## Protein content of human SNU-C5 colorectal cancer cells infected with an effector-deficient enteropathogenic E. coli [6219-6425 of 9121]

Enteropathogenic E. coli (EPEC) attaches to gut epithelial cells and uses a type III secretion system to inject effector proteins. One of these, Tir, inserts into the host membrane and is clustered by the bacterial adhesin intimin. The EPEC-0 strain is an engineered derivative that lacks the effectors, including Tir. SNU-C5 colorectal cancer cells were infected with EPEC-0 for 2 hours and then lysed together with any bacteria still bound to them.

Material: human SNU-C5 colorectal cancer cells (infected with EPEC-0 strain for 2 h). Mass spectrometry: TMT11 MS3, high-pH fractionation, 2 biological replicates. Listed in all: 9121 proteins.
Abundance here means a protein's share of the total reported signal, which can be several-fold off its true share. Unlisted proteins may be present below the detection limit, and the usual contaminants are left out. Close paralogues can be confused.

| Symbol | Protein name | Matched species | Share (ppm) |
| --- | --- | --- | --- |
| PRR14L | Protein PRR14L | Homo sapiens | 12 |
| TRAF7 | E3 ubiquitin-protein ligase TRAF7 | Homo sapiens | 12 |
| PRKCZ | Protein kinase C zeta type | Homo sapiens | 12 |
| PLEKHG2 | Pleckstrin homology domain-containing family G member 2 | Homo sapiens | 12 |
| IL17RA | Interleukin-17 receptor A | Homo sapiens | 12 |
| PIGG | GPI ethanolamine phosphate transferase 2, catalytic subunit | Homo sapiens | 12 |
| MOCS2 | Molybdopterin synthase catalytic subunit | Homo sapiens | 12 |
| ilvE | Branched-chain-amino-acid aminotransferase | Escherichia coli | 12 |
| PAAF1 | Proteasomal ATPase-associated factor 1 | Homo sapiens | 12 |
| KXD1 | KxDL motif-containing protein 1 | Homo sapiens | 12 |
| PRRC2B | Protein PRRC2B | Homo sapiens | 12 |
| SLC37A4 | Glucose-6-phosphate exchanger SLC37A4 | Homo sapiens | 12 |
| tdh | L-threonine 3-dehydrogenase | Escherichia coli | 12 |
| rpmF | Large ribosomal subunit protein bL32 | Escherichia coli | 12 |
| FBXO22 | F-box only protein 22 | Homo sapiens | 12 |
| TNRC6A | Trinucleotide repeat-containing gene 6A protein | Homo sapiens | 12 |
| parC | DNA topoisomerase 4 subunit A | Escherichia coli | 12 |
| GAS6 | Growth arrest-specific protein 6 | Homo sapiens | 12 |
| TTC39C | Tetratricopeptide repeat protein 39C | Homo sapiens | 12 |
| GTF2H5 | General transcription factor IIH subunit 5 | Homo sapiens | 12 |
| NQO2 | Ribosyldihydronicotinamide dehydrogenase [quinone] | Homo sapiens | 12 |
| DAAM1 | Disheveled-associated activator of morphogenesis 1 | Homo sapiens | 12 |
| ATP23 | Mitochondrial inner membrane protease ATP23 homolog | Homo sapiens | 12 |
| FOS | Protein c-Fos | Homo sapiens | 12 |
| PLEKHN1 | Pleckstrin homology domain-containing family N member 1 | Homo sapiens | 12 |
| clpP | ATP-dependent Clp protease proteolytic subunit | Escherichia coli | 12 |
| SH3D19 | SH3 domain-containing protein 19 | Homo sapiens | 12 |
| dnaN | Beta sliding clamp | Escherichia coli | 12 |
| PRNP | Major prion protein | Homo sapiens | 12 |
| GAS2L3 | GAS2-like protein 3 | Homo sapiens | 12 |
| yajG | Uncharacterized lipoprotein YajG | Escherichia coli | 12 |
| ZNF776 | Zinc finger protein 776 | Homo sapiens | 12 |
| TAF2 | Transcription initiation factor TFIID subunit 2 | Homo sapiens | 12 |
| PTTG1 | Securin | Homo sapiens | 12 |
| oxyR | DNA-binding transcriptional dual regulator OxyR | Escherichia coli | 12 |
| TMEM41B | Transmembrane protein 41B | Homo sapiens | 12 |
| prmB | Ribosomal protein uL3 glutamine methyltransferase | Escherichia coli | 12 |
| PDK3 | [Pyruvate dehydrogenase (acetyl-transferring)] kinase isozyme 3, mitochondrial | Homo sapiens | 12 |
| BRAF | Serine/threonine-protein kinase B-raf | Homo sapiens | 12 |
| NECTIN1 | Nectin-1 | Homo sapiens | 11 |
| PIK3AP1 | Phosphoinositide 3-kinase adapter protein 1 | Homo sapiens | 11 |
| dolP | Outer membrane lipoprotein DolP | Escherichia coli | 11 |
| DEGS1 | Sphingolipid delta(4)-desaturase DES1 | Homo sapiens | 11 |
| VMA22 | Vacuolar ATPase assembly protein VMA22 | Homo sapiens | 11 |
| ZCCHC17 | Zinc finger CCHC domain-containing protein 17 | Homo sapiens | 11 |
| yfeX | Dye-decolorizing peroxidase YfeX | Escherichia coli | 11 |
| yfiA | Ribosome-associated factor Y | Escherichia coli | 11 |
| DHRS3 | Short-chain dehydrogenase/reductase 3 | Homo sapiens | 11 |
| HNRNPCL1 | Heterogeneous nuclear ribonucleoprotein C-like 1 | Homo sapiens | 11 |
| CPS1 | Carbamoyl-phosphate synthase [ammonia], mitochondrial | Homo sapiens | 11 |
| SKA1 | SKA complex subunit 1 | Homo sapiens | 11 |
| NUS1 | Dehydrodolichyl diphosphate synthase complex subunit NUS1 | Homo sapiens | 11 |
| PLEKHM2 | Pleckstrin homology domain-containing family M member 2 | Homo sapiens | 11 |
| TTPAL | Alpha-tocopherol transfer protein-like | Homo sapiens | 11 |
| FAM8A1 | Protein FAM8A1 | Homo sapiens | 11 |
| TTF1 | Transcription termination factor 1 | Homo sapiens | 11 |
| PTPRG | Receptor-type tyrosine-protein phosphatase gamma | Homo sapiens | 11 |
| COX7A2 | Cytochrome c oxidase subunit 7A2, mitochondrial | Homo sapiens | 11 |
| MYBL2 | Myb-related protein B | Homo sapiens | 11 |
| DVL3 | Segment polarity protein dishevelled homolog DVL-3 | Homo sapiens | 11 |
| AP4B1 | AP-4 complex subunit beta-1 | Homo sapiens | 11 |
| ZMYM2 | Zinc finger MYM-type protein 2 | Homo sapiens | 11 |
| BIRC2 | Baculoviral IAP repeat-containing protein 2 | Homo sapiens | 11 |
| rnc | Ribonuclease 3 | Escherichia coli | 11 |
| DPY30 | Protein dpy-30 homolog | Homo sapiens | 11 |
| RAB3A | Ras-related protein Rab-3A | Homo sapiens | 11 |
| glnB | Nitrogen regulatory protein P-II 1 | Escherichia coli | 11 |
| ytfE | Iron-sulfur cluster repair protein YtfE | Escherichia coli | 11 |
| STIL | SCL-interrupting locus protein | Homo sapiens | 11 |
| AMN1 | Protein AMN1 homolog | Homo sapiens | 11 |
| STX16 | Syntaxin-16 | Homo sapiens | 11 |
| ybgI | GTP cyclohydrolase 1 type 2 homolog | Escherichia coli | 11 |
| NHS | Actin remodeling regulator NHS | Homo sapiens | 11 |
| gnu | N-acetyl-alpha-D-glucosaminyl-diphospho-ditrans,octacis-undecaprenol 4-epimerase | Escherichia coli | 11 |
| MAB21L4 | Protein mab-21-like 4 | Homo sapiens | 11 |
| ZWILCH | Protein zwilch homolog | Homo sapiens | 11 |
| pssA | CDP-diacylglycerol--serine O-phosphatidyltransferase PssA | Escherichia coli | 11 |
| panB | 3-methyl-2-oxobutanoate hydroxymethyltransferase | Escherichia coli | 11 |
| SP110 | Sp110 nuclear body protein | Homo sapiens | 11 |
| BCAS3 | BCAS3 microtubule associated cell migration factor | Homo sapiens | 11 |
| SNRPF | Small nuclear ribonucleoprotein F | Homo sapiens | 11 |
| pyrH | Uridylate kinase | Escherichia coli | 11 |
| RNF185 | E3 ubiquitin-protein ligase RNF185 | Homo sapiens | 11 |
| TBC1D30 | TBC1 domain family member 30 | Homo sapiens | 11 |
| RAD54B | DNA repair and recombination protein RAD54B | Homo sapiens | 11 |
| RGS19 | Regulator of G-protein signaling 19 | Homo sapiens | 11 |
| slyD | FKBP-type peptidyl-prolyl cis-trans isomerase SlyD | Escherichia coli | 11 |
| CDYL | Chromodomain Y-like protein | Homo sapiens | 11 |
| TTC9 | Tetratricopeptide repeat protein 9A | Homo sapiens | 11 |
| CTDSP1 | Carboxy-terminal domain RNA polymerase II polypeptide A small phosphatase 1 | Homo sapiens | 11 |
| PLCB4 | 1-phosphatidylinositol 4,5-bisphosphate phosphodiesterase beta-4 | Homo sapiens | 11 |
| PRUNE1 | Exopolyphosphatase PRUNE1 | Homo sapiens | 11 |
| RBX1 | E3 ubiquitin-protein ligase RBX1 | Homo sapiens | 11 |
| MICU2 | Calcium uptake protein 2, mitochondrial | Homo sapiens | 11 |
| maeA | NAD-dependent malic enzyme | Escherichia coli | 11 |
| DPH5 | Diphthine methyl ester synthase | Homo sapiens | 11 |
| TGIF1 | Homeobox protein TGIF1 | Homo sapiens | 11 |
| CDK11A | Cyclin-dependent kinase 11A | Homo sapiens | 11 |
| SFT2D2 | Vesicle transport protein SFT2B | Homo sapiens | 11 |
| RNF138 | E3 ubiquitin-protein ligase RNF138 | Homo sapiens | 11 |
| LDAH | Lipid droplet-associated hydrolase | Homo sapiens | 11 |
| pdxB | Erythronate-4-phosphate dehydrogenase | Escherichia coli | 11 |
| BORCS7 | BLOC-1-related complex subunit 7 | Homo sapiens | 11 |
| rodZ | Cytoskeleton protein RodZ | Escherichia coli | 11 |
| PPOX | Protoporphyrinogen oxidase | Homo sapiens | 11 |
| ELP5 | Elongator complex protein 5 | Homo sapiens | 11 |
| MSANTD2 | Myb/SANT-like DNA-binding domain-containing protein 2 | Homo sapiens | 11 |
| CDX2 | Homeobox protein CDX-2 | Homo sapiens | 11 |
| trmB | tRNA (guanine-N(7)-)-methyltransferase | Escherichia coli | 11 |
| RPL26L1 | Ribosomal protein uL24-like | Homo sapiens | 11 |
| ZNF407 | Zinc finger protein 407 | Homo sapiens | 11 |
| SATB2 | DNA-binding protein SATB2 | Homo sapiens | 11 |
| NANP | N-acylneuraminate-9-phosphatase | Homo sapiens | 11 |
| sad | Succinate semialdehyde dehydrogenase [NAD(P)+] Sad | Escherichia coli | 11 |
| hemY | Protein HemY | Escherichia coli | 11 |
| KDELR1 | ER lumen protein-retaining receptor 1 | Homo sapiens | 11 |
| SELENOK | Selenoprotein K | Homo sapiens | 11 |
| exbB | Biopolymer transport protein ExbB | Escherichia coli | 11 |
| KATNB1 | Katanin p80 WD40 repeat-containing subunit B1 | Homo sapiens | 11 |
| iscR | HTH-type transcriptional regulator IscR | Escherichia coli | 11 |
| ZNF329 | Zinc finger protein 329 | Homo sapiens | 11 |
| FAM118B | Protein FAM118B | Homo sapiens | 11 |
| MBIP | MAP3K12-binding inhibitory protein 1 | Homo sapiens | 11 |
| GPR108 | Protein GPR108 | Homo sapiens | 11 |
| argG | Argininosuccinate synthase | Escherichia coli | 11 |
| TGFB1 | Transforming growth factor beta-1 proprotein | Homo sapiens | 11 |
| ID1 | DNA-binding protein inhibitor ID-1 | Homo sapiens | 11 |
| AGPAT1 | 1-acyl-sn-glycerol-3-phosphate acyltransferase alpha | Homo sapiens | 11 |
| KCNN4 | Intermediate conductance calcium-activated potassium channel protein 4 | Homo sapiens | 11 |
| SULT1A4 | Sulfotransferase 1A4 | Homo sapiens | 11 |
| CFAP97 | Cilia- and flagella-associated protein 97 | Homo sapiens | 11 |
| AKAP17A | A-kinase anchor protein 17A | Homo sapiens | 11 |
| IMPACT | Protein IMPACT | Homo sapiens | 11 |
| B3GAT3 | Galactosylgalactosylxylosylprotein 3-beta-glucuronosyltransferase 3 | Homo sapiens | 11 |
| AASS | Alpha-aminoadipic semialdehyde synthase, mitochondrial | Homo sapiens | 11 |
| MAFG | Transcription factor MafG | Homo sapiens | 11 |
| GNPTAB | N-acetylglucosamine-1-phosphotransferase subunits alpha/beta | Homo sapiens | 11 |
| KDM4A | Lysine-specific demethylase 4A | Homo sapiens | 11 |
| EHD3 | EH domain-containing protein 3 | Homo sapiens | 11 |
| MALSU1 | Mitochondrial assembly of ribosomal large subunit protein 1 | Homo sapiens | 11 |
| moeA | Molybdopterin molybdenumtransferase | Escherichia coli | 11 |
| ADAT2 | tRNA-specific adenosine deaminase 2 | Homo sapiens | 11 |
| PANK2 | Pantothenate kinase 2, mitochondrial | Homo sapiens | 11 |
| ANKIB1 | Ankyrin repeat and IBR domain-containing protein 1 | Homo sapiens | 11 |
| LARP1B | La-related protein 1B | Homo sapiens | 11 |
| WDR91 | WD repeat-containing protein 91 | Homo sapiens | 11 |
| MED19 | Mediator of RNA polymerase II transcription subunit 19 | Homo sapiens | 11 |
| CCDC88A | Girdin | Homo sapiens | 11 |
| CCM2 | Cerebral cavernous malformations 2 protein | Homo sapiens | 11 |
| HSD17B7 | 3-keto-steroid reductase/17-beta-hydroxysteroid dehydrogenase 7 | Homo sapiens | 11 |
| SESN2 | Sestrin-2 | Homo sapiens | 11 |
| KLHL7 | Kelch-like protein 7 | Homo sapiens | 11 |
| AMBRA1 | Activating molecule in BECN1-regulated autophagy protein 1 | Homo sapiens | 11 |
| TOP3A | DNA topoisomerase 3-alpha | Homo sapiens | 11 |
| BAZ2B | Bromodomain adjacent to zinc finger domain protein 2B | Homo sapiens | 11 |
| RWDD4 | RWD domain-containing protein 4 | Homo sapiens | 11 |
| cpxR | Transcriptional regulatory protein CpxR | Escherichia coli | 11 |
| PNKD | Probable thioesterase PNKD | Homo sapiens | 11 |
| RAB4A | Ras-related protein Rab-4A | Homo sapiens | 11 |
| FRMD8 | FERM domain-containing protein 8 | Homo sapiens | 11 |
| TMEM97 | Sigma intracellular receptor 2 | Homo sapiens | 11 |
| D2HGDH | D-2-hydroxyglutarate dehydrogenase, mitochondrial | Homo sapiens | 11 |
| WASHC2A | WASH complex subunit 2A | Homo sapiens | 11 |
| ZFP37 | Zinc finger protein 37 homolog | Homo sapiens | 11 |
| ftnA | Bacterial non-heme ferritin | Escherichia coli | 11 |
| MUC1 | Mucin-1 | Homo sapiens | 11 |
| RBMXL1 | RNA binding motif protein, X-linked-like-1 | Homo sapiens | 11 |
| ftsY | Signal recognition particle receptor FtsY | Escherichia coli | 11 |
| wbnH | O-antigen biosynthesis glycosyltransferase WbnH | Escherichia coli | 10 |
| WDR47 | WD repeat-containing protein 47 | Homo sapiens | 10 |
| SLC12A7 | Solute carrier family 12 member 7 | Homo sapiens | 10 |
| SIGIRR | Single Ig IL-1-related receptor | Homo sapiens | 10 |
| GGNBP2 | Gametogenetin-binding protein 2 | Homo sapiens | 10 |
| SRR | Serine racemase | Homo sapiens | 10 |
| hisG | ATP phosphoribosyltransferase | Escherichia coli | 10 |
| ZNF644 | Zinc finger protein 644 | Homo sapiens | 10 |
| AMMECR1 | Nuclear protein AMMECR1 | Homo sapiens | 10 |
| PPP1R12C | Protein phosphatase 1 regulatory subunit 12C | Homo sapiens | 10 |
| ALKBH2 | DNA oxidative demethylase ALKBH2 | Homo sapiens | 10 |
| BLTP3B | Bridge-like lipid transfer protein family member 3B | Homo sapiens | 10 |
| L3MBTL3 | Lethal(3)malignant brain tumor-like protein 3 | Homo sapiens | 10 |
| MRM2 | rRNA methyltransferase 2, mitochondrial | Homo sapiens | 10 |
| ZNF22 | Zinc finger protein 22 | Homo sapiens | 10 |
| DGKH | Diacylglycerol kinase eta | Homo sapiens | 10 |
| ZNF485 | Zinc finger protein 485 | Homo sapiens | 10 |
| ARL4C | ADP-ribosylation factor-like protein 4C | Homo sapiens | 10 |
| EBP | 3-beta-hydroxysteroid-Delta(8),Delta(7)-isomerase | Homo sapiens | 10 |
| CLDN1 | Claudin-1 | Homo sapiens | 10 |
| DIP2A | Disco-interacting protein 2 homolog A | Homo sapiens | 10 |
| GPATCH1 | G patch domain-containing protein 1 | Homo sapiens | 10 |
| POLR3H | DNA-directed RNA polymerase III subunit RPC8 | Homo sapiens | 10 |
| SIRT2 | NAD-dependent protein deacetylase sirtuin-2 | Homo sapiens | 10 |
| elbB | Glyoxalase ElbB | Escherichia coli | 10 |
| LRSAM1 | E3 ubiquitin-protein ligase LRSAM1 | Homo sapiens | 10 |
| C6orf47 | Uncharacterized protein C6orf47 | Homo sapiens | 10 |
| ANKS6 | Ankyrin repeat and SAM domain-containing protein 6 | Homo sapiens | 10 |
| RAB28 | Ras-related protein Rab-28 | Homo sapiens | 10 |
| MCAM | Cell surface glycoprotein MUC18 | Homo sapiens | 10 |
| ATP5MF | ATP synthase F(0) complex subunit f, mitochondrial | Homo sapiens | 10 |
| POMGNT1 | Protein O-linked-mannose beta-1,2-N-acetylglucosaminyltransferase 1 | Homo sapiens | 10 |
| KCTD18 | BTB/POZ domain-containing protein KCTD18 | Homo sapiens | 10 |
| METTL17 | Ribosome assembly protein METTL17, mitochondrial | Homo sapiens | 10 |
| KDM6A | Lysine-specific demethylase 6A | Homo sapiens | 10 |
| apt | Adenine phosphoribosyltransferase | Escherichia coli | 10 |
| ORMDL1 | ORM1-like protein 1 | Homo sapiens | 10 |
| USP6NL | USP6 N-terminal-like protein | Homo sapiens | 10 |
| PLIN2 | Perilipin-2 | Homo sapiens | 10 |